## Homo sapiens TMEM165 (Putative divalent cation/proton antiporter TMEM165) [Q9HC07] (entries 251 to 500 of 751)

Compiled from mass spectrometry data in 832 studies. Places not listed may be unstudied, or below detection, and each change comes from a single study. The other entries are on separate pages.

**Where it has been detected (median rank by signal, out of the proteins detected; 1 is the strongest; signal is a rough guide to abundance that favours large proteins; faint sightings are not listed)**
• Huh-7 Lunet cells — #1800 of 2700 (1 study)
• A2780 cells — #3000 of 7600 (2 studies, 2900 to 3200)
• SKOV3-IP1 cells — #2800 of 6300 (1 study)
• Calu-3 cells (Homo sapiens with Severe acute respiratory syndrome coronavirus 2) — #3000 of 7400 (3 studies, 1200 to 3800)
• HCT-15 cells — #2600 of 5400 (1 study)
• HCT116 cells — #2800 of 6500 (20 studies, middle half 2500 to 3400)
• dermal fibroblasts — #2700 of 5800 (7 studies, 600 to 3400)
• AML blasts — #2700 of 5800 (2 studies, 2400 to 2900)
• NT2 cells — #2700 of 6100 (2 studies, 1500 to 3900)
• HPDE cells — #1800 of 2500 (1 study)
• iPSC-derived macrophages — #2600 of 5300 (3 studies, 2400 to 2700)
• SUM159PT cells — #2600 of 5600 (5 studies, 1300 to 3200)
• lymphoblastoid cells — #2100 of 3600 (2 studies, 1500 to 2800)
• bone marrow mesenchymal stem cells — #2600 of 5500 (2 studies, 1800 to 3500)
• K562 cells — #3000 of 6900 (14 studies, middle half 2700 to 3200)
• SaOS-2 cells — #3000 of 7000 (1 study)
• myoblasts — #2100 of 3400 (1 study)
• SW480 and SW620 cells — #2200 of 3700 (1 study)
• OCI-AML3 cells — #2400 of 4300 (3 studies, 2000 to 3400)
• GP2d cells — #2800 of 6200 (1 study)
• HAP1 cells — #3000 of 7100 (9 studies, middle half 2800 to 3500)
• osteoblasts — #3000 of 7100 (1 study)
• Huh7 cells (Homo sapiens with SARS coronavirus) — #2900 of 6500 (1 study)
• H4 cells — #2600 of 5100 (1 study)
• Patu-T cells — #1900 of 2800 (1 study)
• umbilical vein endothelial cells — #2800 of 5900 (3 studies, 1900 to 4000)
• LGG275 astrocytoma cells — #2600 of 5300 (1 study)
• BJ-5ta cells — #2900 of 6400 (1 study)
• NB4 cells — #2800 of 6000 (1 study)
• colon mucosa — #2500 of 4600 (2 studies, 2200 to 2700)
• foreskin fibroblasts — #2300 of 3900 (2 studies, 2000 to 2500)
• SW480 cells — #3100 of 7400 (6 studies, 1600 to 4300)
• Hs 578T cells — #2700 of 5600 (2 studies, 2300 to 3200)
• lymphoma cell lines — #3500 of 9100 (1 study)
• ECRF24 cells — #2100 of 3300 (1 study)
• DLD-1 cells — #2400 of 4200 (6 studies, 1900 to 4400)
• RD cells — #3200 of 7700 (2 studies, 2900 to 3600)
• ML-2 cells — #2800 of 5800 (1 study)
• PL-21 cells — #2800 of 5700 (1 study)
• A549-ACE2 cells — #2700 of 5400 (2 studies, 2600 to 2800)
• RH36 cells — #2400 of 4300 (1 study)
• iPSC-derived cardiac cells — #3100 of 6800 (1 study)
• PLB-985 cells — #2800 of 5900 (1 study)
• OE33 cells — #2500 of 4600 (2 studies, 1700 to 3300)
• LOUCY cells — #2200 of 3600 (1 study)
• exocrine pancreas — #2800 of 5800 (2 studies, 1900 to 3800)
• T cells — #2600 of 4900 (2 studies, 2400 to 2800)
• A549-ACE2 cells (Homo sapiens with Severe acute respiratory syndrome coronavirus 2) — #2700 of 5400 (2 studies, 2500 to 3000)
• HMEC-1 cells — #2100 of 3300 (1 study)
• pancreatic duct-like organoids — #2400 of 4200 (1 study)
• MIA PaCa-2 cells — #2900 of 6100 (6 studies, 2700 to 4000)
• Huh7 xenograft tumor (Homo sapiens with Mus musculus) — #2500 of 4400 (1 study)
• luminal progenitor cells — #2900 of 5800 (1 study)
• kidney organoids — #2400 of 4200 (1 study)
• trophoblast stem cells — #2700 of 5200 (2 studies, 1600 to 3800)
• THP-1 macrophages — #2600 of 4900 (5 studies, 1600 to 4700)
• NALM-6 cells — #3400 of 8100 (1 study)
• A549 cells (Homo sapiens with Simian adenovirus Y25 with Severe acute respiratory syndrome coronavirus 2) — #3000 of 6400 (1 study)
• SNU-C5 cells (Homo sapiens with Escherichia coli) — #3600 of 9100 (1 study)
• colon organoids — #2800 of 5400 (2 studies, 2000 to 3500)
• SW48 cells — #2200 of 3400 (1 study)
• SK-N-SH cells (Homo sapiens with Japanese encephalitis virus) — #2100 of 3200 (1 study)
• BE(2)-C cells — #3300 of 7400 (1 study)
• HSC-6 cells — #2200 of 3200 (1 study)
• HaCaT cells — #3500 of 8400 (3 studies, 1700 to 3600)
• MCF-7 cells — #2700 of 5200 (22 studies, middle half 1900 to 3300)
• peripheral blood leukemia cells — #2900 of 5600 (3 studies, 2500 to 3000)
• HPB-ALL cells — #2200 of 3200 (1 study)
• MOLM-13 cells — #3400 of 7600 (2 studies, 2900 to 3800)
• HFFF-TERT fibroblasts (Homo sapiens with Human betaherpesvirus 5) — #3400 of 7800 (1 study)
• colorectal cancer organoids — #3100 of 6400 (1 study)
• PSN1 cells — #3600 of 8900 (1 study)
• HEK293T cells — #3100 of 6300 (25 studies, middle half 2200 to 3400)
• OE19 cells — #2200 of 3200 (1 study)
• COR-L24 cells — #3600 of 8500 (1 study)
• mammary xenograft tumor (Homo sapiens with Mus musculus) — #3500 of 8100 (1 study)
• SNU-C5 cells — #3500 of 8000 (1 study)
• CCRF-CEM cells — #2300 of 3600 (1 study)
• MDA-MB-415 cells — #2500 of 4000 (1 study)
• cerebral organoids — #3300 of 7200 (4 studies, 2900 to 4000)
• craniopharyngioma — #2800 of 5300 (1 study)
• KARPAS-45 cells — #2300 of 3400 (1 study)
• ovarian tumor — #3300 of 7300 (3 studies, 2200 to 3900)
• Mono-Mac-6 cells — #3000 of 6000 (1 study)
• embryonic stem cells — #3500 of 8100 (4 studies, 2300 to 4100)
• retinal pigment epithelium — #3300 of 7100 (1 study)
• pancreatic cancer cell lines — #2300 of 3500 (1 study)
• MV4-11 cells — #3200 of 6700 (4 studies, 1700 to 4600)
• MelJuSo cells — #3200 of 6700 (1 study)
• Tig120 fibroblasts — #2300 of 3500 (1 study)
• tumor — #3100 of 6200 (1 study)
• iPSC-derived cortical neurons — #2700 of 4600 (1 study)
• 2102Ep cells — #2200 of 3200 (1 study)
• A549 cells (Homo sapiens with Severe acute respiratory syndrome coronavirus 2) — #2300 of 3600 (3 studies, 2000 to 3800)
• mature monocyte-derived dendritic cells — #2400 of 3800 (1 study)
• bone marrow mesenchymal stromal cells — #2700 of 4800 (2 studies, 1900 to 3600)
• SK-N-SH cells — #2300 of 3300 (1 study)
• SW1463 cells — #3700 of 8600 (1 study)
• LNCaP AI cells — #3200 of 6700 (1 study)
• Expi293F cells — #2300 of 3400 (1 study)
• ALL-SIL cells — #2300 of 3300 (1 study)
• A673 cells — #3000 of 5900 (2 studies, 2500 to 3600)
• bladder cancer cell lines — #2800 of 4900 (1 study)
• fibroblasts (Homo sapiens with Murine respirovirus) — #3400 of 7300 (1 study)
• OECM-1 cells — #3200 of 6700 (1 study)
• HFFF2 cells (Homo sapiens with Human betaherpesvirus 5) — #3300 of 6800 (1 study)
• cultured adipocytes — #3100 of 6000 (1 study)
• KM12L4a cells — #3000 of 5600 (1 study)
• ChiPS4 cells — #2500 of 3900 (1 study)
• fibroblasts (Homo sapiens with human cytomegalovirus) — #3200 of 6600 (1 study)
• SK-OV-3 cells — #2700 of 4400 (2 studies, 2200 to 3200)
• A549-ACE2 cells (Homo sapiens with Severe acute respiratory syndrome-related coronavirus) — #3000 of 5700 (1 study)
• midbrain organoids — #3200 of 6300 (1 study)
• dermal microvascular endothelial cells — #3300 of 6700 (2 studies, 2600 to 4000)
• MDA-MB-468 cells — #3000 of 5600 (5 studies, 1500 to 3300)
• astrocytes (Homo sapiens with Severe acute respiratory syndrome coronavirus 2) — #3000 of 5600 (1 study)
• Huh7 cells (Homo sapiens with MERS coronavirus) — #3400 of 6900 (1 study)
• NBL-S cells — #2500 of 3900 (1 study)
• HSMM-C3 cells — #2600 of 4100 (1 study)
• peripheral blood leukocytes — #2600 of 4100 (1 study)
• Caco-2 cells (Homo sapiens with Severe acute respiratory syndrome coronavirus 2) — #3200 of 6300 (2 studies, 2900 to 3600)
• HFFF2 cells — #3300 of 6700 (1 study)
• mature monocyte-derived dendritic cells (Homo sapiens with human herpesvirus 2) — #2500 of 3800 (1 study)
• MDA-MB-231-LM2 cells — #3000 of 5600 (1 study)
• Capan-2 cells — #2900 of 4900 (1 study)
• organotypic epidermis — #3300 of 6700 (1 study)
• astrocytes (Homo sapiens with Human immunodeficiency virus 1 with Severe acute respiratory syndrome coronavirus 2) — #3000 of 5600 (1 study)
• OCI-AML5 cells — #3100 of 5900 (1 study)
• colon — #2700 of 4400 (3 studies, 2500 to 2900)
• LPS141 cells — #3300 of 6600 (1 study)
• SNU-423 cells — #3300 of 6600 (1 study)
• RC-K8 cells — #3600 of 7800 (1 study)
• KM12 cells — #3100 of 5500 (2 studies, 1700 to 4400)
• CD34+ bone marrow cells — #2600 of 4100 (1 study)
• AsPC-1 cells — #3400 of 6700 (1 study)
• KYSE-270 cells — #3800 of 8300 (1 study)
• cancer-associated fibroblasts — #3400 of 6700 (2 studies, 3200 to 3600)
• NCI-H2030 cells — #3100 of 5600 (2 studies)
• pancreatic stellate cells — #2700 of 4200 (1 study)
• intestinal epithelial cell monolayers — #3100 of 5500 (1 study)
• HCCLM3 cells — #3200 of 5800 (1 study)
• UT-7 cells — #3200 of 5900 (1 study)
• peripheral blood mononuclear cells — #3300 of 6300 (2 studies, 3100 to 3500)
• OCI-AML2 cells — #3300 of 6100 (1 study)
• neural stem cells — #3800 of 8400 (2 studies, 3800 to 3900)
• SH-SY5Y cells — #3600 of 7500 (11 studies, middle half 3200 to 4400)
• Merkel cell carcinoma xenograft tumor (Homo sapiens with Mus musculus) — #4300 of 11000 (1 study)
• LS180 cells — #4400 of 11000 (1 study)
• EGI-1 cells — #3200 of 5800 (1 study)
• NB1 cells — #3900 of 8300 (2 studies, 3500 to 4200)
• VCaP cells — #3300 of 6300 (2 studies, 2900 to 3800)
• KG-1a cells — #3300 of 6000 (1 study)
• BT-474 cells — #3200 of 5800 (4 studies, 3000 to 3600)
• SD-1 cells — #3200 of 5700 (1 study)
• MM.1S cells — #3400 of 6400 (6 studies, 1700 to 5200)
• iPSC-derived neural cells — #3900 of 8300 (1 study)
• HFFF-TERT fibroblasts (Homo sapiens with human cytomegalovirus) — #3300 of 5800 (1 study)
• Jurkat cells — #3800 of 7600 (6 studies, 2800 to 4700)
• NCI-H1568 cells — #3700 of 7200 (1 study)
• PNT1A cells — #3200 of 5300 (1 study)
• jejunal enterocytes — #3400 of 6200 (1 study)
• A549 cells (Homo sapiens with Human adenovirus C serotype 5) — #3300 of 5600 (1 study)
• Flp-In T-REx 293 cells — #4000 of 8300 (1 study)
• MCF7 and T47D cells — #3800 of 7400 (1 study)
• MEG-01 cells — #3700 of 7300 (2 studies, 3600 to 3800)
• SCC13 cells — #2900 of 4400 (1 study)
• Caco-2 cells — #3000 of 4500 (3 studies, 2400 to 3600)
• A549 cells — #3600 of 6700 (20 studies, middle half 2800 to 4200)
• EOL-1 cells — #3400 of 5900 (1 study)
• KURAMOCHI cells — #3200 of 5100 (1 study)
• SIG-M5 cells — #3400 of 5800 (1 study)
• iPSC-derived cardioids — #3000 of 4600 (1 study)
• coronary artery endothelial cells — #3100 of 4800 (1 study)
• LP-1 cells — #4000 of 8100 (1 study)
• skin tumor — #3600 of 6500 (1 study)
• 143B cells — #3000 of 4500 (1 study)
• urothelial cells — #3900 of 7500 (1 study)
• pancreatic islets — #3700 of 6900 (1 study)
• Hep3B2.1-7 cells — #3600 of 6600 (1 study)
• OVCAR-8 cells — #3500 of 6000 (3 studies, 1100 to 3700)
• UM-UC-3 cells — #3200 of 5200 (1 study)
• U937 cells — #3400 of 5800 (3 studies, 3300 to 4000)
• BT-549 cells — #3800 of 7000 (1 study)
• transplanted colon organoids — #3100 of 4700 (1 study)
• pancreas — #3600 of 6300 (2 studies, 3200 to 4000)
• nasal epithelium ALI culture (Homo sapiens with Severe acute respiratory syndrome coronavirus 2) — #3000 of 4300 (1 study)
• SET-2 cells — #3500 of 5900 (1 study)
• urothelial cells (Homo sapiens with BK polyomavirus) — #3900 of 7500 (1 study)
• colon goblet cells — #3700 of 6800 (1 study)
• synovial fibroblasts — #3500 of 6000 (1 study)
• exocrine pancreas parenchyma — #3500 of 5900 (1 study)
• AGS cells — #3300 of 5300 (3 studies, 1800 to 3500)
• T2 cells — #3200 of 4700 (1 study)
• medulloblastoma — #3900 of 7200 (1 study)
• Panc-1 cells — #3700 of 6600 (5 studies, 3200 to 4400)
• A549 cells (Homo sapiens with Influenza A virus) — #3900 of 7100 (2 studies, 3700 to 4100)
• cardiac organoids — #3700 of 6600 (1 study)
• NCI-H1975 cells — #3400 of 5500 (2 studies, 1900 to 4900)
• Ewing sarcoma cells — #4000 of 7300 (1 study)
• MOLT-4 cells — #3600 of 6100 (1 study)
• QBI-293 cells — #3900 of 7000 (1 study)
• embryoid bodies — #4500 of 9500 (1 study)
• glioma stem cells — #3900 of 7000 (3 studies, 1800 to 4500)
• mobilized peripheral blood CD34+ cells — #4200 of 8300 (1 study)
• OCI-Ly1 cells — #4100 of 7900 (1 study)
• CD34+ hematopoietic stem/progenitor cells — #3900 of 7000 (1 study)
• SK-N-BE(2) cells (Homo sapiens with Human alphaherpesvirus 3) — #3500 of 5600 (1 study)
• iPSC-derived neurons — #3900 of 6900 (5 studies, 1600 to 5400)
• iPSC-derived microglia — #3800 of 6500 (1 study)
• THP-1 cells (Homo sapiens with Semliki Forest virus) — #3300 of 4900 (1 study)
• MM6 cells — #3600 of 5900 (1 study)
• SKM-1 cells — #3700 of 6000 (1 study)
• H1299 cells — #4100 of 7300 (3 studies, 2800 to 4300)
• SK-MEL-239 cells — #3300 of 4700 (1 study)
• HaCaT cells (Homo sapiens with Human alphaherpesvirus 1) — #3600 of 5800 (1 study)
• HPNE cells — #3400 of 4900 (1 study)
• ME-1 cells — #3600 of 5800 (1 study)
• induced neurons — #4200 of 7600 (3 studies, 4000 to 4400)
• SW1990 cells — #4000 of 7000 (1 study)
• HEL92.1.7 cells — #3700 of 5800 (1 study)
• stem cell-derived cerebral organoids — #3600 of 5600 (1 study)
• Burkitt lymphoma tumor — #3400 of 4900 (1 study)
• MEL202 R625G-DEG cells — #4300 of 7900 (1 study)
• IGROV1 cells — #3500 of 5200 (1 study)
• NCI-H929 cells — #4500 of 8500 (1 study)
• NT2-D1 cells — #3500 of 5000 (1 study)
• leukemic stem/progenitor cells — #4300 of 7800 (1 study)
• TIG-3 cells — #4000 of 6700 (1 study)
• JJN-3 cells — #4500 of 8400 (1 study)
• intestinal organoid monolayers (Homo sapiens with microbial community) — #3900 of 6300 (1 study)
• A549-hACE2 cells (Homo sapiens with Severe acute respiratory syndrome coronavirus 2) — #4100 of 6700 (1 study)
• Flp-In 293 cells — #4400 of 7700 (1 study)
• iPSC-derived midbrain dopaminergic neurons — #4200 of 6800 (2 studies, 4000 to 4300)
• head and neck squamous cell carcinoma tumor — #4800 of 9200 (1 study)
• osteosarcoma cells — #4300 of 7100 (1 study)
• pancreatic stroma — #3700 of 5300 (1 study)
• LM2 cells — #4400 of 7400 (1 study)
• A549-hACE2 cells — #4200 of 6700 (1 study)
• differentiated neural progenitor cells — #4000 of 5900 (1 study)
• GSC456 glioblastoma stem cells — #4400 of 7000 (1 study)
• renal proximal tubular epithelial cells — #4600 of 7500 (1 study)
• renal proximal tubular epithelial cells (Homo sapiens with BK polyomavirus) — #4600 of 7500 (1 study)
• Mast97 cells — #5000 of 8700 (1 study)
• myocardium — #4100 of 6000 (1 study)
• HEK293 Flp-In cells — #4900 of 8400 (1 study)
• melanoma cells — #4800 of 7400 (1 study)
• giant cell tumor of bone cells — #4700 of 7000 (1 study)
• pancreatic neuroendocrine neoplasm — #4700 of 7000 (1 study)
• cancer cell lines — #4600 of 6600 (1 study)
• THP-1 macrophages (Homo sapiens with Vaccinia virus) — #4900 of 7200 (1 study)